**Equus caballus LSP1 (Lymphocyte specific protein 1)**

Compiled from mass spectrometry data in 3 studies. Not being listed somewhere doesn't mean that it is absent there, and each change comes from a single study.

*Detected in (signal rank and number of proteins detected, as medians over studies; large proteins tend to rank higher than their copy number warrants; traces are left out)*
- superficial digital flexor tendon; #920 of 4600 (1 study)
- common digital extensor tendon; #890 of 3800 (1 study)
- deep digital flexor tendon; #1000 of 3900 (1 study)
- endometrium; #960 of 2000 (1 study)
- myofibroblasts; #1600 of 3200 (1 study)